# Human proteins in hormone-naive LNCaP prostate cancer orthografts in nude mice (rows 1–333 of 2666)

Human LNCaP prostate cancer cells, first derived from a lymph-node metastasis and dependent on androgen, were injected into the anterior prostate of male nude mice and grown as orthotopic tumours. Tumour lysates were digested and analysed by mass spectrometry, and proteins were searched against both human and mouse databases so that the human tumour cells could be separated from mouse host tissue. Only protein groups assigned to human are listed here.

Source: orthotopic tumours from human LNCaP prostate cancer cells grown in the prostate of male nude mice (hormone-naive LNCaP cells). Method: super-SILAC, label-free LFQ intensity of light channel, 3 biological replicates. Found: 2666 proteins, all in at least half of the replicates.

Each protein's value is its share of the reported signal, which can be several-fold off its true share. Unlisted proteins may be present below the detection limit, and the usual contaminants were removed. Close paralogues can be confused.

| rank | symbol | share (%) | found in |
| --- | --- | --- | --- |
| 1 | FASN | 2.8 | 3/3 |
| 2 | PRKDC | 1.1 | 3/3 |
| 3 | SORD | 1 | 3/3 |
| 4 | MAOA | 0.98 | 3/3 |
| 5 | CNDP2 | 0.88 | 3/3 |
| 6 | HSPB1 | 0.88 | 3/3 |
| 7 | LDHA | 0.84 | 3/3 |
| 8 | XRCC5 | 0.78 | 3/3 |
| 9 | FOLH1/FOLH1B | 0.7 | 3/3 |
| 10 | PDIA3 | 0.64 | 3/3 |
| 11 | XRCC6 | 0.61 | 3/3 |
| 12 | LRPPRC | 0.61 | 3/3 |
| 13 | ALDOA | 0.57 | 3/3 |
| 14 | ENO1 | 0.56 | 3/3 |
| 15 | CKB | 0.56 | 3/3 |
| 16 | KRT18 | 0.55 | 3/3 |
| 17 | PDIA4 | 0.51 | 3/3 |
| 18 | PRDX6 | 0.51 | 3/3 |
| 19 | MYH9 | 0.51 | 3/3 |
| 20 | GSTM3 | 0.49 | 3/3 |
| 21 | VARS1 | 0.45 | 3/3 |
| 22 | EEF1A1 | 0.42 | 3/3 |
| 23 | UQCRC2 | 0.42 | 3/3 |
| 24 | DHRS7 | 0.42 | 3/3 |
| 25 | DHX9 | 0.39 | 3/3 |
| 26 | ECI1 | 0.39 | 3/3 |
| 27 | PRDX1 | 0.38 | 3/3 |
| 28 | TTLL12 | 0.37 | 3/3 |
| 29 | PGK1 | 0.37 | 3/3 |
| 30 | TPI1 | 0.36 | 3/3 |
| 31 | PRDX2 | 0.36 | 3/3 |
| 32 | P4HB | 0.36 | 3/3 |
| 33 | RPN1 | 0.36 | 3/3 |
| 34 | GOT2 | 0.35 | 3/3 |
| 35 | IGF2R | 0.34 | 3/3 |
| 36 | PARP1 | 0.33 | 3/3 |
| 37 | PHGDH | 0.33 | 3/3 |
| 38 | FTH1 | 0.33 | 3/3 |
| 39 | HSPD1 | 0.32 | 3/3 |
| 40 | CS | 0.32 | 3/3 |
| 41 | ECH1 | 0.31 | 3/3 |
| 42 | MARS1 | 0.31 | 3/3 |
| 43 | EPRS1 | 0.29 | 3/3 |
| 44 | RPL18 | 0.29 | 3/3 |
| 45 | FKBP4 | 0.29 | 3/3 |
| 46 | PEBP1 | 0.28 | 3/3 |
| 47 | PTBP1 | 0.28 | 3/3 |
| 48 | RDH11 | 0.28 | 3/3 |
| 49 | HEL-S-103 | 0.28 | 3/3 |
| 50 | CAT | 0.28 | 3/3 |
| 51 | LMAN1 | 0.27 | 3/3 |
| 52 | CCT8 | 0.27 | 3/3 |
| 53 | ETFB | 0.27 | 3/3 |
| 54 | ATP5PO | 0.26 | 3/3 |
| 55 | ATP5F1C | 0.26 | 3/3 |
| 56 | SSB | 0.26 | 3/3 |
| 57 | APMAP | 0.26 | 3/3 |
| 58 | GART | 0.26 | 3/3 |
| 59 | SND1 | 0.26 | 3/3 |
| 60 | MME | 0.26 | 3/3 |
| 61 | NCAM2 | 0.26 | 3/3 |
| 62 | AHNAK | 0.26 | 3/3 |
| 63 | RPL21 | 0.25 | 3/3 |
| 64 | AKR1A1 | 0.25 | 3/3 |
| 65 | MDH2 | 0.25 | 3/3 |
| 66 | EEF2 | 0.25 | 3/3 |
| 67 | AARS1 | 0.25 | 3/3 |
| 68 | FH | 0.25 | 3/3 |
| 69 | ATP1B3 | 0.25 | 3/3 |
| 70 | C1QBP | 0.25 | 3/3 |
| 71 | GDF15 | 0.24 | 3/3 |
| 72 | RPL13 | 0.24 | 2/3 |
| 73 | HADHA | 0.24 | 3/3 |
| 74 | DCXR | 0.23 | 3/3 |
| 75 | HSPE1 | 0.23 | 3/3 |
| 76 | PFKP | 0.23 | 3/3 |
| 77 | BLVRB | 0.22 | 3/3 |
| 78 | GAPDH | 0.22 | 3/3 |
| 79 | NCL | 0.22 | 3/3 |
| 80 | MIA3 | 0.22 | 3/3 |
| 81 | ECHS1 | 0.21 | 3/3 |
| 82 | HSD17B10 | 0.21 | 3/3 |
| 83 | ANXA5 | 0.21 | 3/3 |
| 84 | COX4I1 | 0.21 | 3/3 |
| 85 | PRDX3 | 0.21 | 3/3 |
| 86 | RPL6 | 0.2 | 3/3 |
| 87 | GRHPR | 0.2 | 3/3 |
| 88 | GSR | 0.2 | 3/3 |
| 89 | ANP32A | 0.2 | 3/3 |
| 90 | IARS1 | 0.2 | 3/3 |
| 91 | NARS1 | 0.2 | 3/3 |
| 92 | ACLY | 0.2 | 3/3 |
| 93 | NUP210 | 0.19 | 3/3 |
| 94 | ACAT1 | 0.19 | 3/3 |
| 95 | APRT | 0.19 | 3/3 |
| 96 | SFXN1 | 0.19 | 3/3 |
| 97 | PNP | 0.19 | 3/3 |
| 98 | CANX | 0.18 | 3/3 |
| 99 | PFN1 | 0.18 | 3/3 |
| 100 | RPL9 | 0.18 | 3/3 |
| 101 | PSAT1 | 0.18 | 3/3 |
| 102 | LARS1 | 0.18 | 3/3 |
| 103 | ATP5MG | 0.18 | 3/3 |
| 104 | HNRNPA0 | 0.18 | 3/3 |
| 105 | TUFM | 0.18 | 3/3 |
| 106 | PAICS | 0.17 | 3/3 |
| 107 | GOT1 | 0.17 | 3/3 |
| 108 | ESD | 0.17 | 3/3 |
| 109 | SERPINB6 | 0.17 | 3/3 |
| 110 | IARS2 | 0.17 | 3/3 |
| 111 | HNRNPM | 0.17 | 3/3 |
| 112 | FARSB | 0.16 | 3/3 |
| 113 | FARSA | 0.16 | 3/3 |
| 114 | RNPEP | 0.16 | 3/3 |
| 115 | LONP1 | 0.16 | 3/3 |
| 116 | EPHX1 | 0.16 | 3/3 |
| 117 | ALDH9A1 | 0.16 | 3/3 |
| 118 | GFUS | 0.16 | 3/3 |
| 119 | B4DVJ0 | 0.16 | 3/3 |
| 120 | FKBP5 | 0.16 | 3/3 |
| 121 | CAPN1 | 0.16 | 3/3 |
| 122 | HEXB | 0.16 | 3/3 |
| 123 | FECH | 0.15 | 3/3 |
| 124 | ECI2 | 0.15 | 3/3 |
| 125 | EIF2A | 0.15 | 3/3 |
| 126 | TRIM28 | 0.15 | 3/3 |
| 127 | APEH | 0.15 | 3/3 |
| 128 | ACADVL | 0.15 | 3/3 |
| 129 | FAM162A | 0.15 | 3/3 |
| 130 | UQCRC1 | 0.14 | 3/3 |
| 131 | PGD | 0.14 | 3/3 |
| 132 | LAMP2 | 0.14 | 3/3 |
| 133 | GGH | 0.14 | 3/3 |
| 134 | DARS1 | 0.14 | 3/3 |
| 135 | MRPL30 | 0.14 | 3/3 |
| 136 | ALDH6A1 | 0.14 | 3/3 |
| 137 | APEX1 | 0.14 | 3/3 |
| 138 | PYCR1 | 0.14 | 3/3 |
| 139 | LYPLAL1 | 0.14 | 3/3 |
| 140 | ESYT1 | 0.14 | 3/3 |
| 141 | H1-2 | 0.13 | 3/3 |
| 142 | CTSD | 0.13 | 3/3 |
| 143 | RPL22L1 | 0.13 | 3/3 |
| 144 | HADHB | 0.13 | 3/3 |
| 145 | CKAP4 | 0.13 | 3/3 |
| 146 | FKBP3 | 0.13 | 3/3 |
| 147 | VDAC2 | 0.13 | 3/3 |
| 148 | AHSA1 | 0.13 | 3/3 |
| 149 | CDH1 | 0.13 | 3/3 |
| 150 | RPL29 | 0.13 | 3/3 |
| 151 | CALR | 0.13 | 3/3 |
| 152 | PSMD13 | 0.13 | 3/3 |
| 153 | RPL4 | 0.13 | 3/3 |
| 154 | MPI | 0.13 | 3/3 |
| 155 | PRDX5 | 0.13 | 3/3 |
| 156 | KTN1 | 0.13 | 3/3 |
| 157 | RANBP2 | 0.13 | 3/3 |
| 158 | DYNC1H1 | 0.13 | 3/3 |
| 159 | GSS | 0.13 | 3/3 |
| 160 | NOP56 | 0.13 | 3/3 |
| 161 | PGM2 | 0.13 | 3/3 |
| 162 | PPA1 | 0.12 | 3/3 |
| 163 | UAP1 | 0.12 | 3/3 |
| 164 | DPP7 | 0.12 | 3/3 |
| 165 | UGDH | 0.12 | 3/3 |
| 166 | HADH | 0.12 | 3/3 |
| 167 | LDHB | 0.12 | 3/3 |
| 168 | ACTN4 | 0.12 | 3/3 |
| 169 | HSPA9 | 0.12 | 3/3 |
| 170 | ATP5PB | 0.12 | 3/3 |
| 171 | UGGT1 | 0.12 | 3/3 |
| 172 | NAGLU | 0.12 | 3/3 |
| 173 | STIP1 | 0.12 | 3/3 |
| 174 | KARS1 | 0.12 | 3/3 |
| 175 | CYB5R3 | 0.12 | 3/3 |
| 176 | NME2 | 0.12 | 3/3 |
| 177 | NAMPT | 0.12 | 3/3 |
| 178 | HSP90B1 | 0.12 | 3/3 |
| 179 | EPPK1 | 0.12 | 3/3 |
| 180 | HK1 | 0.11 | 3/3 |
| 181 | PKM | 0.11 | 3/3 |
| 182 | PDIA6 | 0.11 | 3/3 |
| 183 | TXN | 0.11 | 3/3 |
| 184 | TARS1 | 0.11 | 3/3 |
| 185 | SRRM2 | 0.11 | 3/3 |
| 186 | IMPDH2 | 0.11 | 3/3 |
| 187 | NUCB2 | 0.11 | 3/3 |
| 188 | PPIB | 0.11 | 3/3 |
| 189 | UBA1 | 0.11 | 3/3 |
| 190 | LAP3 | 0.11 | 3/3 |
| 191 | GANAB | 0.11 | 3/3 |
| 192 | EEF1E1 | 0.11 | 3/3 |
| 193 | ADK | 0.11 | 3/3 |
| 194 | GNL3 | 0.11 | 3/3 |
| 195 | UBA6 | 0.11 | 3/3 |
| 196 | LCP1 | 0.11 | 3/3 |
| 197 | DLD | 0.11 | 3/3 |
| 198 | NAPRT | 0.11 | 3/3 |
| 199 | IDH1 | 0.11 | 3/3 |
| 200 | BLVRA | 0.11 | 3/3 |
| 201 | ISG15 | 0.11 | 3/3 |
| 202 | AGR2 | 0.11 | 3/3 |
| 203 | TMEM109 | 0.11 | 3/3 |
| 204 | NDUFB10 | 0.11 | 3/3 |
| 205 | AIFM1 | 0.11 | 3/3 |
| 206 | RSL1D1 | 0.11 | 3/3 |
| 207 | MYBBP1A | 0.11 | 3/3 |
| 208 | PMVK | 0.1 | 3/3 |
| 209 | PCNA | 0.1 | 3/3 |
| 210 | ACSL1 | 0.1 | 3/3 |
| 211 | TMED10 | 0.1 | 3/3 |
| 212 | PPIA | 0.1 | 3/3 |
| 213 | UTRN | 0.1 | 3/3 |
| 214 | CYB5R1 | 0.1 | 3/3 |
| 215 | ARF4 | 0.1 | 3/3 |
| 216 | EIF3B | 0.1 | 3/3 |
| 217 | DBT | 0.1 | 3/3 |
| 218 | PLIN3 | 0.1 | 3/3 |
| 219 | NAXE | 0.1 | 3/3 |
| 220 | AK4 | 0.099 | 3/3 |
| 221 | GUSB | 0.099 | 3/3 |
| 222 | LRRC59 | 0.099 | 3/3 |
| 223 | LETM1 | 0.098 | 3/3 |
| 224 | OGDH | 0.098 | 3/3 |
| 225 | CPNE3 | 0.098 | 3/3 |
| 226 | TAGLN2 | 0.097 | 3/3 |
| 227 | RPLP0 | 0.097 | 3/3 |
| 228 | ECPAS | 0.096 | 3/3 |
| 229 | H3-7 | 0.096 | 2/3 |
| 230 | EEF1G | 0.096 | 3/3 |
| 231 | TPR | 0.096 | 3/3 |
| 232 | FLNA | 0.096 | 3/3 |
| 233 | HSPH1 | 0.096 | 3/3 |
| 234 | COPA | 0.096 | 3/3 |
| 235 | ACAD9 | 0.095 | 3/3 |
| 236 | SYNGR2 | 0.094 | 3/3 |
| 237 | NPEPPS | 0.094 | 3/3 |
| 238 | HSD17B4 | 0.094 | 3/3 |
| 239 | SLC25A6 | 0.093 | 3/3 |
| 240 | IVD | 0.092 | 3/3 |
| 241 | ARG2 | 0.092 | 3/3 |
| 242 | BCAT2 | 0.092 | 3/3 |
| 243 | NIPSNAP3A | 0.091 | 3/3 |
| 244 | COPE | 0.09 | 3/3 |
| 245 | UFL1 | 0.09 | 3/3 |
| 246 | MCM5 | 0.09 | 3/3 |
| 247 | DDX1 | 0.089 | 3/3 |
| 248 | IDH2 | 0.089 | 3/3 |
| 249 | SOD1 | 0.088 | 3/3 |
| 250 | NANS | 0.088 | 3/3 |
| 251 | RANGAP1 | 0.088 | 3/3 |
| 252 | FTL | 0.088 | 3/3 |
| 253 | KLK3 | 0.088 | 3/3 |
| 254 | IPO4 | 0.088 | 3/3 |
| 255 | ALDOC | 0.088 | 3/3 |
| 256 | ANP32B | 0.087 | 3/3 |
| 257 | DSP | 0.087 | 3/3 |
| 258 | SCP2 | 0.086 | 3/3 |
| 259 | ACY1 | 0.086 | 3/3 |
| 260 | SPR | 0.086 | 3/3 |
| 261 | LRRC47 | 0.086 | 3/3 |
| 262 | AGK | 0.086 | 3/3 |
| 263 | TMPO | 0.085 | 3/3 |
| 264 | SRPRB | 0.085 | 3/3 |
| 265 | ACSL3 | 0.084 | 3/3 |
| 266 | FKBP10 | 0.084 | 3/3 |
| 267 | NDUFA9 | 0.083 | 3/3 |
| 268 | CISD1 | 0.083 | 3/3 |
| 269 | HSP90AA1 | 0.083 | 3/3 |
| 270 | PAFAH1B3 | 0.082 | 3/3 |
| 271 | NUP205 | 0.082 | 3/3 |
| 272 | CAD | 0.082 | 3/3 |
| 273 | SUCLG2 | 0.082 | 3/3 |
| 274 | HINT1 | 0.081 | 3/3 |
| 275 | ERGIC1 | 0.081 | 3/3 |
| 276 | SELENBP1 | 0.081 | 3/3 |
| 277 | TLN1 | 0.081 | 3/3 |
| 278 | PRPF19 | 0.081 | 3/3 |
| 279 | LMNB1 | 0.08 | 3/3 |
| 280 | RPA1 | 0.08 | 3/3 |
| 281 | ANXA7 | 0.079 | 3/3 |
| 282 | ENDOD1 | 0.079 | 3/3 |
| 283 | GDI2 | 0.079 | 3/3 |
| 284 | TALDO1 | 0.079 | 3/3 |
| 285 | ACAA1 | 0.079 | 3/3 |
| 286 | PDXK | 0.079 | 3/3 |
| 287 | GGCT | 0.078 | 3/3 |
| 288 | NOMO2/NOMO3/NOMO1 | 0.078 | 3/3 |
| 289 | DDT/DDTL | 0.078 | 3/3 |
| 290 | TMEM205 | 0.078 | 3/3 |
| 291 | SLC25A3 | 0.078 | 3/3 |
| 292 | FAHD1 | 0.078 | 3/3 |
| 293 | DLST | 0.078 | 3/3 |
| 294 | DSG2 | 0.078 | 3/3 |
| 295 | NUDC | 0.078 | 3/3 |
| 296 | COPB1 | 0.078 | 3/3 |
| 297 | SLC25A4 | 0.077 | 3/3 |
| 298 | CCT2 | 0.076 | 3/3 |
| 299 | SARG | 0.075 | 3/3 |
| 300 | NDRG1 | 0.075 | 3/3 |
| 301 | TIMM44 | 0.074 | 3/3 |
| 302 | UQCRFS1/UQCRFS1P1 | 0.074 | 3/3 |
| 303 | RECQL | 0.074 | 3/3 |
| 304 | VDAC1 | 0.073 | 3/3 |
| 305 | IQGAP1 | 0.073 | 3/3 |
| 306 | DARS2 | 0.073 | 3/3 |
| 307 | HACD3 | 0.073 | 3/3 |
| 308 | PNPT1 | 0.072 | 3/3 |
| 309 | PRKD1 | 0.072 | 3/3 |
| 310 | MACROH2A1 | 0.072 | 3/3 |
| 311 | GLOD4 | 0.071 | 3/3 |
| 312 | MCM2 | 0.071 | 3/3 |
| 313 | SPTBN2 | 0.071 | 3/3 |
| 314 | CYC1 | 0.071 | 3/3 |
| 315 | RBM3 | 0.071 | 2/3 |
| 316 | SLC25A11 | 0.071 | 3/3 |
| 317 | PGM1 | 0.071 | 3/3 |
| 318 | NT5DC1 | 0.071 | 3/3 |
| 319 | DTYMK | 0.07 | 3/3 |
| 320 | EIF3A | 0.07 | 3/3 |
| 321 | MCM3 | 0.069 | 3/3 |
| 322 | FAH | 0.069 | 3/3 |
| 323 | PGAM5 | 0.069 | 3/3 |
| 324 | GARS1 | 0.069 | 3/3 |
| 325 | LMNB2 | 0.069 | 3/3 |
| 326 | LMAN2 | 0.068 | 3/3 |
| 327 | NDUFA10 | 0.068 | 3/3 |
| 328 | SSR4 | 0.067 | 3/3 |
| 329 | PPAT | 0.067 | 3/3 |
| 330 | GLRX3 | 0.067 | 3/3 |
| 331 | SCARB2 | 0.066 | 3/3 |
| 332 | PTGES2 | 0.066 | 3/3 |
| 333 | HINT2 | 0.066 | 3/3 |

Fatty acid synthase heads the list, in keeping with the strong lipogenic programme of LNCaP cells, and the prostate-specific membrane antigen (FOLH1) ranks among the most abundant proteins. Only peptides unique to the human sequence were used, so proteins whose sequences are nearly identical in human and mouse, such as many cytoskeletal and glycolytic housekeeping proteins, can rank lower than their true abundance.